ccpN – Transcriptional repressor CcpN, Bacillus subtilis

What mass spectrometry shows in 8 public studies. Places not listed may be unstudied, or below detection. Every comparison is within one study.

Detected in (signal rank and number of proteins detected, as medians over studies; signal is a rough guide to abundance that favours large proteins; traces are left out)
pellicle biofilm	#1000 of 2500 (1 study)
spores and germinating cells	#890 of 1500 (1 study)
cultured cells	#1000 of 1700 (6 studies, 280 to 1200)

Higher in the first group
20 h vs 8 h of biofilm growth — pellicle biofilm of Bacillus subtilis NCIB 3610 — 1.7x (n=3)
32 h vs 8 h of biofilm growth — pellicle biofilm of Bacillus subtilis NCIB 3610 — 1.7x (n=3)